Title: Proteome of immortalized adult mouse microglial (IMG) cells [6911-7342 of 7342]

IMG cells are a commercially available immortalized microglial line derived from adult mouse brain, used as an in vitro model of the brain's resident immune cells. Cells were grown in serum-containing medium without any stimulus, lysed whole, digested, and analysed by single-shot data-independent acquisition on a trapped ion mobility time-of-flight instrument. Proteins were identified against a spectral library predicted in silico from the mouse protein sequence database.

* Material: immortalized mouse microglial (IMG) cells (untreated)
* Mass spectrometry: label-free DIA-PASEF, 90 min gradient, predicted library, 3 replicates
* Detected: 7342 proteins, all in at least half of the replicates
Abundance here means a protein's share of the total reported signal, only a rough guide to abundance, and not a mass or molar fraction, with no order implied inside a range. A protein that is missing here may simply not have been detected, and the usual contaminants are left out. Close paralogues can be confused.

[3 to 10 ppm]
1700025G04Rik (RIKEN cDNA 1700025G04 gene) [A0A0A0MQF7]; Abhd17a (Alpha/beta hydrolase domain-containing protein 17A) [Q99JW1]; Abhd18 (Protein ABHD18) [Q8C1A9]; Abhd6 (Monoacylglycerol lipase ABHD6) [Q8R2Y0]; Adarb1 (Double-stranded RNA-specific editase 1) [Q91ZS8]; Agtpbp1 (Cytosolic carboxypeptidase 1) [Q641K1]; AI987944 (AI987944 protein) [Q4KL68]; Akt3 (RAC-gamma serine/threonine-protein kinase) [Q9WUA6]; Aktip (AKT-interacting protein) [Q64362]; Alkbh4 (Alpha-ketoglutarate-dependent dioxygenase alkB homolog 4) [Q9D8F1]; Ammecr1 (Nuclear protein AMMECR1) [Q9JHT5]; Amotl1 (Angiomotin-like protein 1) [Q9D4H4]; Angptl2 (Angiopoietin-related protein 2) [Q9R045]; Ankrd54 (Ankyrin repeat domain-containing protein 54) [Q91WK7]; Ap5b1 (AP-5 complex subunit beta-1) [Q3TAP4]; Arhgap39 (Rho GTPase-activating protein 39) [P59281]; Arsk (Arylsulfatase K) [Q9D2L1].
Atf6 (Cyclic AMP-dependent transcription factor ATF-6 alpha) [F6VAN0]; Atg4a (Cysteine protease ATG4A) [Q8C9S8]; Atn1 (Atrophin-1) [O35126]; Atp2a3 (Sarcoplasmic/endoplasmic reticulum calcium ATPase 3) [Q64518]; Atxn7 (Ataxin-7) [Q8R4I1]; AU041133 (Expressed sequence AU041133) [A0A0J9YVH3]; Bard1 (BRCA1-associated RING domain protein 1) [O70445]; Bbip1 (BBSome-interacting protein 1) [J3QMK2]; Bcl2l11 (Bcl-2-like protein 11) [O54918]; Bcl6 (B-cell lymphoma 6 protein homolog) [P41183]; Bdp1 (Transcription factor TFIIIB component B'' homolog) [Q571C7]; Bhlhe41 (Class E basic helix-loop-helix protein 41) [Q99PV5]; Bmal1 (Basic helix-loop-helix ARNT-like protein 1) [Q9WTL8]; Bmpr2 (Bone morphogenetic protein receptor type-2) [O35607]; Bora (Protein aurora borealis) [Q8BS90]; Borcs6 (BLOC-1-related complex subunit 6) [Q9D6W8]; Brk1 (Protein BRICK1) [Q91VR8].
Brwd1 (Bromodomain and WD repeat-containing protein 1) [Q921C3]; Btbd10 (BTB/POZ domain-containing protein 10) [Q80X66]; Card11 (Caspase recruitment domain-containing protein 11) [Q8CIS0]; Castor2 (Cytosolic arginine sensor for mTORC1 subunit 2) [Q8CAB8]; Ccdc12 (Coiled-coil domain-containing protein 12) [Q8R344]; Cct6b (T-complex protein 1 subunit zeta-2) [Q61390]; Cdc26 (Anaphase-promoting complex subunit CDC26) [Q99JP4]; Ceacam1 (Cell adhesion molecule CEACAM1) [P31809]; Cenpe (Centromere-associated protein E) [Q6RT24]; Cenpf (Centromere protein F) [E9Q3P4]; Cenpi (Centromere protein I) [Q8K1K4]; Cenpp (Centromere protein P) [Q9CZ92]; Cep78 (Centrosomal protein of 78 kDa) [Q6IRU7]; Cep97 (Centrosomal protein of 97 kDa) [Q9CZ62]; Cfap97 (Cilia- and flagella-associated protein 97) [Q6ZPR1]; Chchd1 (Small ribosomal subunit protein mS37) [Q9CQA6]; Clcn4 (H(+)/Cl(-) exchange transporter 4) [Q61418].
Clock (Circadian locomoter output cycles protein kaput) [O08785]; Clspn (Claspin) [Q80YR7]; Clstn1 (Calsyntenin-1) [Q9EPL2]; Cnrip1 (CB1 cannabinoid receptor-interacting protein 1) [Q5M8N0]; Cnst (Consortin) [Q8CBC4]; Cntrl (Centriolin) [A2AL36]; Commd8 (COMM domain-containing protein 8) [Q9CZG3]; Cop1 (E3 ubiquitin-protein ligase COP1) [Q9R1A8]; Cramp1 (Protein cramped-like) [Q6PG95]; Cript (Cysteine-rich PDZ-binding protein) [O70333]; Crtc1 (CREB-regulated transcription coactivator 1) [Q68ED7]; Crybg1 (Crystallin beta-gamma domain-containing 1) [A0A0G2JG52]; Ctso (Cathepsin O) [Q8BM88]; Cyth1 (Cytohesin-1) [Q9QX11]; Dapk3 (Death-associated protein kinase 3) [O54784]; Dcaf15 (DDB1- and CUL4-associated factor 15) [Q6PFH3]; Dctn3 (Dynactin subunit 3) [Q9Z0Y1].
Dcun1d3 (DCN1-like protein 3) [Q8K0V2]; Ddb2 (DNA damage-binding protein 2) [Q99J79]; Dennd1c (DENN domain-containing protein 1C) [Q8CFK6]; Dgkd (Diacylglycerol kinase delta) [E9PUQ8]; Dgkg (Diacylglycerol kinase gamma) [Q91WG7]; Dnajb9 (DnaJ homolog subfamily B member 9) [Q9QYI6]; Dolk (Dolichol kinase) [Q8R2Y3]; Dstyk (Dual serine/threonine and tyrosine protein kinase) [Q6XUX1]; Dtwd1 (tRNA-uridine aminocarboxypropyltransferase 1) [Q9D8U7]; Eno2 (Gamma-enolase) [P17183]; Entpd5 (Ectonucleoside triphosphate diphosphohydrolase 5) [Q9WUZ9]; Ercc5 (DNA excision repair protein ERCC-5) [P35689]; Evi2a (Protein EVI2A) [P20934]; Fam117b (Protein FAM117B) [Q3U3E2]; Fam118a (Protein FAM118A) [Q91YN1]; Fam20a (Pseudokinase FAM20A) [Q8CID3]; Fancg (Fanconi anemia group G protein homolog) [Q9EQR6].
Fas (Tumor necrosis factor receptor superfamily member 6) [P25446]; Fastkd3 (FAST kinase domain-containing protein 3, mitochondrial) [Q8BSN9]; Fbxo5 (F-box only protein 5) [Q7TSG3]; Fcrl1 (Fc receptor-like protein 1) [Q8R4Y0]; Fhit (Bis(5'-adenosyl)-triphosphatase) [O89106]; Frmd4b (FERM domain-containing protein 4B) [Q920B0]; Fyco1 (FYVE and coiled-coil domain-containing protein 1) [Q8VDC1]; Galnt3 (Polypeptide N-acetylgalactosaminyltransferase 3) [P70419]; Gask1b (Golgi-associated kinase 1B) [Q3UPI1]; Gatad1 (GATA zinc finger domain-containing protein 1) [Q920S3]; Gatc (Glutamyl-tRNA(Gln) amidotransferase subunit C, mitochondrial) [Q8CBY0]; Gk5 (Glycerol kinase 5) [Q8BX05]; Gm45871 (Predicted gene 45871) [A0A1B0GRI9]; Grcc10 (Protein C10) [O35127]; Gsap (Gamma-secretase-activating protein) [Q3TCV3]; Gse1 (Genetic suppressor element 1) [Q3U3C9]; Haus4 (HAUS augmin-like complex subunit 4) [Q8BFT2].
Hbp1 (HMG box-containing protein 1) [Q8R316]; Herpud1 (Homocysteine-responsive endoplasmic reticulum-resident ubiquitin-like domain member 1 protein) [Q9JJK5]; Hgfac (Hepatocyte growth factor activator serine protease) [Q9R098]; Hmg20b (SWI/SNF-related matrix-associated actin-dependent regulator of chromatin subfamily E member 1-related) [Q9Z104]; Hrh1 (Histamine H1 receptor) [P70174]; Hycc2 (Hyccin 2) [Q8C729]; Ift122 (Intraflagellar transport protein 122 homolog) [Q6NWV3]; Ift25 (Intraflagellar transport protein 25 homolog) [Q9D6H2]; Ift80 (Intraflagellar transport protein 80 homolog) [Q8K057]; Il18 (Interleukin-18) [P70380]; Il6st (Interleukin-6 receptor subunit beta) [Q00560]; Ilrun (Protein ILRUN) [Q3TT38]; Iqcb1 (IQ calmodulin-binding motif-containing protein 1) [Q8BP00]; Iqsec2 (IQ motif and SEC7 domain-containing protein 2) [Q5DU25]; Irak3 (Interleukin-1 receptor-associated kinase 3) [Q8K4B2]; Itgb1bp1 (Integrin beta-1-binding protein 1) [O35671]; Itpripl1 (Inositol 1,4,5-trisphosphate receptor-interacting protein-like 1) [A2ASA8].
Klf2 (Krueppel-like factor 2) [Q60843]; Klhdc3 (Kelch domain-containing protein 3) [Q8VEM9]; Klhl2 (Kelch-like protein 2) [Q8JZP3]; Klhl20 (Kelch-like protein 20) [Q8VCK5]; Klhl5 (Kelch-like 5) [E9Q1L2]; Kmt5b (Histone-lysine N-methyltransferase KMT5B) [Q3U8K7]; Large2 (Xylosyl- and glucuronyltransferase LARGE2) [Q5XPT3]; Leng1 (Leukocyte receptor cluster member 1 homolog) [Q9DB98]; Lmo2 (Rhombotin-2) [P25801]; Lnx2 (Ligand of Numb protein X 2) [Q91XL2]; Lpin1 (Phosphatidate phosphatase LPIN1) [Q91ZP3]; Lratd2 (LRAT domain-containing 1) [D3YXJ5]; Lrp6 (Low-density lipoprotein receptor-related protein 6) [O88572]; Lrrk1 (Leucine-rich repeat serine/threonine-protein kinase 1) [Q3UHC2]; Lsm1 (U6 snRNA-associated Sm-like protein LSm1) [Q8VC85]; Mark4 (MAP/microtubule affinity-regulating kinase 4) [Q8CIP4]; Mcfd2 (Multiple coagulation factor deficiency protein 2 homolog) [Q8K5B2].
Mcm9 (DNA helicase MCM9) [Q2KHI9]; Mcrip1 (Mapk-regulated corepressor-interacting protein 1) [Q3UGS4]; Med7 (Mediator of RNA polymerase II transcription subunit 7) [Q9CZB6]; Mef2d (Myocyte-specific enhancer factor 2D) [Q63943]; Mettl5 (rRNA N(6)-adenosine-methyltransferase METTL5) [Q8K1A0]; Mff (Mitochondrial fission factor) [Q6PCP5]; Mfsd6 (Major facilitator superfamily domain-containing protein 6) [Q8CBH5]; Mical3 ([F-actin]-monooxygenase MICAL3) [Q8CJ19]; Micall1 (MICAL-like protein 1) [Q8BGT6]; Miga1 (Mitoguardin 1) [Q4QQM5]; Mllt6 (Myeloid/lymphoid or mixed-lineage leukemia) [B1AR09]; Mnt (Max-binding protein MNT) [O08789]; Mocos (Molybdenum cofactor sulfurase) [Q14CH1]; Mrfap1 (MORF4 family-associated protein 1) [Q9CQL7]; Msl2 (E3 ubiquitin-protein ligase MSL2) [Q69ZF8]; Mttp (Microsomal triglyceride transfer protein large subunit) [O08601]; Mul1 (Mitochondrial ubiquitin ligase activator of NFKB 1) [Q8VCM5].
Mxi1 (Max-interacting protein 1) [P50540]; Mybl2 (Myb-related protein B) [P48972]; Mynn (Myoneurin) [Q99MD8]; N4bp2l1 (NEDD4-binding protein 2-like 1) [Q3V2Q8]; Nbeal1 (Neurobeachin-like 1) [E9PYP2]; Ncoa6 (Nuclear receptor coactivator 6) [Q9JL19]; Ncoa7 (Nuclear receptor coactivator 7) [Q6DFV7]; Ndrg2 (Protein NDRG2) [Q9QYG0]; Neil3 (Endonuclease 8-like 3) [Q8K203]; Neurl4 (Neuralized-like protein 4) [Q5NCX5]; Nfatc3 (Nuclear factor of activated T-cells, cytoplasmic 3) [P97305]; Nfil3 (Nuclear factor interleukin-3-regulated protein) [O08750]; Ngly1 (Peptide-N(4)-(N-acetyl-beta-glucosaminyl)asparagine amidase) [Q9JI78]; Nprl2 (GATOR1 complex protein NPRL2) [Q9WUE4]; Nprl3 (GATOR1 complex protein NPRL3) [Q8VIJ8]; Nr1h2 (Oxysterols receptor LXR-beta) [Q60644]; Nsun3 (tRNA (cytosine(34)-C(5))-methyltransferase, mitochondrial) [Q8CCT7].
Nudt8 (Mitochondrial coenzyme A diphosphatase NUDT8) [Q9CR24]; Nuf2 (Kinetochore protein Nuf2) [Q99P69]; Orai1 (Calcium release-activated calcium channel protein 1) [Q8BWG9]; Papolg (Poly(A) polymerase gamma) [Q6PCL9]; Pcgf6 (Polycomb group RING finger protein 6) [Q99NA9]; Pde8a (High affinity cAMP-specific and IBMX-insensitive 3',5'-cyclic phosphodiesterase 8A) [O88502]; Pfdn6 (Prefoldin subunit 6) [Q03958]; Phkg2 (Phosphorylase b kinase gamma catalytic chain, liver/testis isoform) [Q9DB30]; Phldb1 (Pleckstrin homology-like domain family B member 1) [Q6PDH0]; Pknox1 (Homeobox protein PKNOX1) [O70477]; Plaur (Urokinase plasminogen activator surface receptor) [P35456]; Pld1 (Phospholipase D1) [Q9Z280]; Plk2 (Serine/threonine-protein kinase PLK2) [P53351]; Plxnd1 (Plexin-D1) [Q3UH93]; Pnpla8 (Calcium-independent phospholipase A2-gamma) [Q8K1N1]; Pol (Retrovirus-related Pol polyprotein) [P10400]; Pot1b (Protection of telomeres protein 1) [H7BX60].
Ppm1d (Protein phosphatase 1D) [Q9QZ67]; Ppp2r3c (Serine/threonine-protein phosphatase 2A regulatory subunit B'' subunit gamma) [Q9JK24]; Ppp2r5b (Serine/threonine-protein phosphatase 2A 56 kDa regulatory subunit beta isoform) [Q6PD28]; Prnp (Major prion protein) [P04925]; Prr11 (Proline-rich protein 11) [Q8BHE0]; Prss46 (Serine protease 46) [Q5M8S2]; Psma8 (Proteasome subunit alpha type-8) [Q9CWH6]; Pstpip2 (Proline-serine-threonine phosphatase-interacting protein 2) [Q99M15]; Ptar1 (Protein prenyltransferase alpha subunit repeat-containing 1) [A0A494B9V8]; Ptov1 (Prostate tumor-overexpressed gene 1 protein homolog) [Q91VU8]; Ptpn21 (Tyrosine-protein phosphatase non-receptor type 21) [Q62136]; Ptpn22 (Tyrosine-protein phosphatase non-receptor type 22) [P29352]; Pwwp3a (PWWP domain-containing DNA repair factor 3A) [Q6DID5]; Q149G0 (UPF0561 protein C2orf68 homolog); Q3TTL0 (Uncharacterized protein C3orf38 homolog); Q8C3W1 (Uncharacterized protein C1orf198 homolog); Qpctl (Glutaminyl-peptide cyclotransferase-like protein) [Q8BH73].
Rad54l (DNA repair and recombination protein RAD54-like) [P70270]; Ramac (RNA guanine-N7 methyltransferase activating subunit) [Q9CQY2]; Rassf5 (Ras association domain-containing protein 5) [Q5EBH1]; Rbl2 (Retinoblastoma-like protein 2) [Q64700]; Rcsd1 (CapZ-interacting protein) [Q3UZA1]; Rfx7 (DNA-binding protein RFX7) [F8VPJ6]; Rfxap (Regulatory factor X-associated protein) [Q8VCG9]; Ripk2 (Receptor-interacting serine/threonine-protein kinase 2) [P58801]; Rnf10 (E3 ubiquitin-protein ligase RNF10) [Q3UIW5]; Rnf169 (E3 ubiquitin-protein ligase RNF169) [E9Q7F2]; Rnf181 (E3 ubiquitin-protein ligase RNF181) [Q9CY62]; Rnf7 (RING-box protein 2) [Q9WTZ1]; Rubcn (Run domain Beclin-1-interacting and cysteine-rich domain-containing protein) [Q80U62]; Runx3 (Runt-related transcription factor 3) [Q64131]; Samd1 (Sterile alpha motif domain-containing protein 1) [D3YXK1]; Samd9l (Sterile alpha motif domain-containing protein 9-like) [Q69Z37]; Secisbp2l (Selenocysteine insertion sequence-binding protein 2-like) [Q6A098].
Selenos (Selenoprotein S) [Q9BCZ4]; Sfmbt1 (Scm-like with four MBT domains protein 1) [Q9JMD1]; Sgo2a (Shugoshin 2A) [Q7TSY8]; Sh2b3 (SH2B adapter protein 3) [O09039]; Sik2 (Serine/threonine-protein kinase SIK2) [Q8CFH6]; Simc1 (SUMO-interacting motif-containing protein 1) [E9Q6E9]; Sipa1l1 (Signal-induced proliferation-associated 1-like protein 1) [Q8C0T5]; Sirt4 (NAD-dependent protein lipoamidase sirtuin-4, mitochondrial) [Q8R216]; Ska3 (SKA complex subunit 3) [Q8C263]; Slc15a3 (Solute carrier family 15 member 3) [Q8BPX9]; Slc35c2 (Solute carrier family 35 member C2) [Q8VCX2]; Slc45a4 (Solute carrier family 45 member 4) [Q0P5V9]; Slx4ip (Protein SLX4IP) [Q9D7Y9]; Spc25 (Kinetochore protein Spc25) [Q3UA16]; Sppl3 (Signal peptide peptidase-like 3) [Q9CUS9]; Spred2 (Sprouty-related, EVH1 domain-containing protein 2) [Q924S7]; Sra1 (Steroid receptor RNA activator 1) [Q80VJ2].
St3gal2 (CMP-N-acetylneuraminate-beta-galactosamide-alpha-2,3-sialyltransferase 2) [Q11204]; St3gal4 (CMP-N-acetylneuraminate-beta-galactosamide-alpha-2,3-sialyltransferase 4) [Q91Y74]; Stx16 (Syntaxin-16) [Q8BVI5]; Sufu (Suppressor of fused homolog) [Q9Z0P7]; Suox (Sulfite oxidase, mitochondrial) [Q8R086]; Syn1 (Synapsin-1) [O88935]; Taf11 (Transcription initiation factor TFIID subunit 11) [Q99JX1]; Tango6 (Transport and Golgi organization protein 6 homolog) [Q8C3S2]; Tbc1d14 (TBC1 domain family member 14) [Q8CGA2]; Tbc1d22b (TBC1 domain family, member 22B) [A0A3Q4EHL1]; Terf1 (Telomeric repeat-binding factor 1) [P70371]; Tfap4 (Activator protein 4) [Q9JIZ5]; Timm10b (Mitochondrial import inner membrane translocase subunit Tim10 B) [Q9WV96]; Timm8b (Mitochondrial import inner membrane translocase subunit Tim8 B) [P62077]; Tmem129 (E3 ubiquitin-protein ligase TM129) [Q8K304]; Tmem62 (Transmembrane protein 62) [Q8BXJ9]; Tmub2 (Transmembrane and ubiquitin-like domain-containing protein 2) [Q3V209].
Tnfaip1 (BTB/POZ domain-containing adapter for CUL3-mediated RhoA degradation protein 2) [O70479]; Tnfaip8 (Tumor necrosis factor alpha-induced protein 8) [Q921Z5]; Tnfrsf1a (Tumor necrosis factor receptor superfamily member 1A) [P25118]; Tp53bp2 (Apoptosis-stimulating of p53 protein 2) [Q8CG79]; Tpst1 (Protein-tyrosine sulfotransferase 1) [O70281]; Trappc14 (Trafficking protein particle complex subunit 14) [Q3UTZ3]; Trappc6a (Trafficking protein particle complex subunit 6A) [Q78XR0]; Triap1 (TP53-regulated inhibitor of apoptosis 1) [Q9D8Z2]; Trim21 (RING-type E3 ubiquitin transferase) [Q3U7K7]; Trim44 (Tripartite motif-containing protein 44) [Q9QXA7]; Trmt2b (tRNA (uracil-5-)-methyltransferase homolog B) [Q8BQJ6]; Trnau1ap (tRNA selenocysteine 1-associated protein 1) [Q80VC6]; Tubd1 (Tubulin delta chain) [Q9R1K7]; Tubgcp5 (Gamma-tubulin complex component 5) [Q8BKN5]; Twsg1 (Twisted gastrulation protein homolog 1) [Q9EP52]; Txndc16 (Thioredoxin domain-containing protein 16) [Q7TN22]; Ube2w (Ubiquitin-conjugating enzyme E2 W) [Q8VDW4].
Ubxn2b (UBX domain-containing protein 2B) [Q0KL01]; Ulk3 (Serine/threonine-protein kinase ULK3) [Q3U3Q1]; Usp1 (Ubiquitin carboxyl-terminal hydrolase 1) [Q8BJQ2]; Usp32 (Ubiquitin carboxyl-terminal hydrolase 32) [F8VPZ3]; Utp14b (U3 small nucleolar RNA-associated protein 14 homolog B) [Q6EJB6]; Uty (Histone demethylase UTY) [P79457]; Vegfa (Vascular endothelial growth factor A, long form) [Q00731]; Vhl (von Hippel-Lindau disease tumor suppressor) [P40338]; Vps37b (Vacuolar protein sorting-associated protein 37B) [Q8R0J7]; Wdr19 (WD repeat-containing protein 19) [Q3UGF1]; Whr1 (Winged helix repair factor 1) [Q9JHN8]; Zbtb17 (Zinc finger and BTB domain-containing protein 17) [Q60821]; Zbtb33 (Transcriptional regulator Kaiso) [Q8BN78]; Zbtb38 (CtBP-interacting BTB zinc finger protein) [Q3LR78]; Zdhhc18 (Palmitoyltransferase ZDHHC18) [Q5Y5T2]; Zer1 (Protein zer-1 homolog) [Q80ZJ6]; Zfp180 (Zinc finger protein 180) [Q6NZI9].
Zfp275 (Zinc finger protein 275) [G3X904]; Zfp358 (Zinc finger protein 358) [E9Q8M1]; Zfp383 (Zinc finger protein 383) [A0A087WRR7]; Zfp397 (Zinc finger protein 397) [Q7TNK4]; Zfp512b (Zinc finger protein 512B) [Q6PHP4]; Zfp64 (Zinc finger protein 64) [Q99KE8]; Zfp65 (Zfp71-rs1 protein) [Q91W94]; Zfp7 (Zinc finger protein 7) [Q3TFZ4]; Zfp748 (Zinc finger protein 748) [Q7TPL6]; Zfp84 (Zinc finger protein 84) [Q9D654]; Zfp933 (Zinc finger protein 933) [Q6PEE4]; Zfp948 (Zinc finger protein 948) [Q6DFU8]; Zfp954 (5730403M16Rik protein) [Q7TNU5]; Zfp955a (Zinc finger protein 422, related sequence 1) [Q80XR7]; Zfp969 (Zinc finger protein 966) [A2ART2]; Zkscan8 (Zinc finger with KRAB and SCAN domains 8) [A0A286YCX3]; Zmiz2 (Zinc finger MIZ domain-containing protein 2) [Q8CIE2].
Zmym1 (Zinc finger, MYM domain-containing 1) [A2A7T8]; Znf276 (Zinc finger protein 276) [Q8CE64]; Znf32 (Zinc finger protein 32) [Q80V23]; Znf513 (Zinc finger protein 513) [Q6PD29]; Znf518a (Zinc finger protein 518A) [B2RRF6]; Znf639 (Zinc finger protein 639) [Q99KZ6]; Znf691 (Zinc finger protein 691) [Q3TDE8]; Zwint (Outer kinetochore KNL1 complex subunit ZWINT) [Q9CQU5].

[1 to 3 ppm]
Abcc3 (ATP-binding cassette sub-family C member 3) [B2RX12]; Acap3 (ArfGAP with coiled-coil, ankyrin repeat and PH domains 3) [Q6NXL5]; Ankrd50 (Ankyrin repeat domain 50) [F7BE84]; Arel1 (Apoptosis-resistant E3 ubiquitin protein ligase 1) [Q8CHG5]; Armc5 (Armadillo repeat-containing protein 5) [Q5EBP3]; Atraid (All-trans retinoic acid-induced differentiation factor) [Q6PGD0]; Atrip (ATR-interacting protein) [Q8BMG1]; Cbfa2t2 (Protein CBFA2T2) [O70374]; Ccdc14 (Coiled-coil domain-containing protein 14) [Q8K2J4]; Ccm2 (Cerebral cavernous malformations protein 2 homolog) [Q8K2Y9]; Cd99l2 (CD99 antigen-like protein 2) [Q8BIF0]; Cenpo (Centromere protein O) [Q8K015]; Cnep1r1 (Nuclear envelope phosphatase-regulatory subunit 1) [Q3UJ81]; Cnnm2 (Metal transporter CNNM2) [Q3TWN3]; Col4a5 (Col4a5 protein) [Q63ZW6]; Csnk1g2 (Casein kinase I isoform gamma-2) [Q8BVP5]; Ctnnd2 (Catenin delta-2) [O35927]; Cyp4f3/Cyp4f14 (Cytochrome P450 4F3) [Q99N16]; Dgkq (Diacylglycerol kinase theta) [Q6P5E8]; Ercc8 (DNA excision repair protein ERCC-8) [Q8CFD5]; Fbxo4 (F-box only protein 4) [Q8CHQ0]; Fbxo45 (F-box/SPRY domain-containing protein 1) [Q8K3B1]; Fhip1b (FHF complex subunit HOOK-interacting protein 1B) [Q3U2I3].
Galnt11 (Polypeptide N-acetylgalactosaminyltransferase 11) [Q921L8]; Gas2 (Growth arrest-specific protein 2) [P11862]; Gid8 (Glucose-induced degradation protein 8 homolog) [Q9D7M1]; Gm29394 (Predicted gene 29394) [H3BIW7]; Gm32687 (Zinc finger protein 433) [A0A0J9YUD4]; Gm6871 (Predicted gene 6871) [L7N1Z0]; Gmcl1 (Germ cell-less protein-like 1) [Q920G9]; Gpatch2 (G patch domain-containing protein 2) [Q7TQC7]; Gpbp1 (Vasculin) [Q6NXH3]; Gtse1 (G2 and S phase-expressed protein 1) [Q8R080]; Ier3ip1 (Immediate early response 3-interacting protein 1) [Q9CR20]; Inpp5a (Inositol polyphosphate-5-phosphatase A) [Q7TNC9]; Katnbl1 (KATNB1-like protein 1) [Q9CWJ3]; Kdm7a (Lysine-specific demethylase 7A) [Q3UWM4]; Kif18a (Kinesin-like protein KIF18A) [Q91WD7]; Lgals9 (Galectin-9) [O08573]; Lrp8 (Low-density lipoprotein receptor-related protein 8) [Q924X6]; Lrrc42 (Leucine-rich repeat-containing protein 42) [Q8R2U7]; Map3k15 (Mitogen-activated protein kinase kinase kinase 15) [A2AQW0]; Metrnl (Meteorin-like protein) [Q8VE43]; Mtf1 (Metal regulatory transcription factor 1) [Q07243]; Myo9a (Unconventional myosin-IXa) [Q8C170]; Nes (Nestin) [Q6P5H2].
Nmnat1 (Nicotinamide/nicotinic acid mononucleotide adenylyltransferase 1) [Q9EPA7]; Obi1 (ORC ubiquitin ligase 1) [Q8K2Y0]; Ogg1 (N-glycosylase/DNA lyase) [O08760]; Palb2 (Partner and localizer of BRCA2) [Q3U0P1]; Per1 (Period circadian protein homolog 1) [O35973]; Plekhm3 (Pleckstrin homology domain-containing family M member 3) [Q8BM47]; Polr3gl (DNA-directed RNA polymerase III subunit RPC7-like) [Q8R0C0]; Ppp1r14b (Protein phosphatase 1 regulatory subunit 14B) [Q62084]; Ppp1r9a (Protein phosphatase 1, regulatory subunit 9A) [H3BJD0]; Prkab2 (5'-AMP-activated protein kinase subunit beta-2) [Q6PAM0]; Ptpn18 (Tyrosine-protein phosphatase non-receptor type 18) [Q61152]; Q922M7 (Ashwin); R3hcc1 (R3H and coiled-coil domain-containing protein 1) [Q8BSI6]; Rab3ip (Rab-3A-interacting protein) [Q68EF0]; Rasal2 (RAS protein activator-like 2) [D3YUS5]; Rdh12 (Retinol dehydrogenase 12) [Q8BYK4]; Rell1 (RELT-like protein 1) [Q8K2J7]; Rmi1 (RecQ-mediated genome instability protein 1) [Q9D4G9]; Rnf115 (E3 ubiquitin-protein ligase RNF115) [Q9D0C1]; Rnf26 (E3 ubiquitin-protein ligase RNF26) [Q8BUH7]; Rogdi (Protein rogdi homolog) [Q3TDK6]; Rrad (GTP-binding protein RAD) [O88667]; Rras2 (Ras-related protein R-Ras2) [P62071].
Rubcnl (Protein associated with UVRAG as autophagy enhancer) [Q3TD16]; Senp2 (Sentrin-specific protease 2) [Q91ZX6]; Sh3rf1 (E3 ubiquitin-protein ligase SH3RF1) [Q69ZI1]; Sipa1l2 (Signal-induced proliferation-associated 1-like protein 2) [Q80TE4]; Ski (Ski oncogene) [Q60698]; Slc26a6 (Solute carrier family 26 member 6) [Q8CIW6]; Slf2 (SMC5-SMC6 complex localization factor protein 2) [Q6P9P0]; Slx4 (Structure-specific endonuclease subunit SLX4) [Q6P1D7]; Smox (Spermine oxidase) [Q99K82]; Snapc1 (snRNA-activating protein complex subunit 1) [Q8K0S9]; Srebf2 (Sterol regulatory element-binding protein 2) [Q3U1N2]; Srr (Serine racemase) [Q9QZX7]; Stard8 (StAR-related lipid transfer protein 8) [Q8K031]; Taf4b (Transcription initiation factor TFIID subunit 4B) [G5E8Z2]; Tead2 (Transcriptional enhancer factor TEF-4) [P48301]; Tepsin (AP-4 complex accessory subunit Tepsin) [Q3U3N6]; Tigd2 (Tigger transposable element-derived protein 2) [Q0VBL1]; Tmem120b (Transmembrane protein 120B) [Q3TA38]; Tmem131l (Transmembrane protein 131-like) [Q3U3D7]; Tmem143 (Transmembrane protein 143) [Q8VD26]; Tmem186 (Transmembrane protein 186) [Q9CR76]; Tnfrsf23 (Tumor necrosis factor receptor superfamily member 23) [Q9ER63]; Tnip2 (TNFAIP3-interacting protein 2) [Q99JG7].
Tnrc18 (Trinucleotide repeat-containing gene 18 protein) [Q80WC3]; Top1mt (DNA topoisomerase I, mitochondrial) [Q8R4U6]; Tprn (Taperin) [A2AI08]; Ttc21b (Tetratricopeptide repeat protein 21B) [Q0HA38]; Ttll4 (Tubulin monoglutamylase TTLL4) [Q80UG8]; Tulp4 (Tubby-related protein 4) [Q9JIL5]; Ung (Uracil-DNA glycosylase) [P97931]; Usp12 (Ubiquitin carboxyl-terminal hydrolase 12) [Q9D9M2]; Zbtb48 (Zinc finger and BTB domain-containing protein 48) [Q1H9T6]; Zfp110 (Zinc finger protein 110) [A0A0R4J249]; Zfp472 (Zinc finger protein 472) [B0V2W5]; Zfp866 (Zinc finger protein 866) [Q6PGD2]; Znf271 (Zinc finger protein 271) [P15620]; Znf511 (Zinc finger protein 511) [Q6P0X2]; Znf551 (Zinc finger protein 551) [B2RUI1].

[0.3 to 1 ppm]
Adgra2 (Adhesion G protein-coupled receptor A2) [Q91ZV8]; Coa8 (Cytochrome c oxidase assembly factor 8) [Q9CQW7]; Def8 (Differentially expressed in FDCP 8) [Q99J78]; Dennd3 (DENN domain-containing protein 3) [A2RT67]; Esco1 (N-acetyltransferase ESCO1) [Q69Z69]; Ina (Alpha-internexin) [P46660]; Mdm2 (E3 ubiquitin-protein ligase Mdm2) [P23804]; Med29 (Mediator of RNA polymerase II transcription subunit 29) [Q9DB91]; Ntaq1 (Protein N-terminal glutamine amidohydrolase) [Q80WB5].
Tlr3 (Toll-like receptor 3) [Q99MB1]; Zbtb9 (Zinc finger and BTB domain-containing protein 9) [Q8CDC7].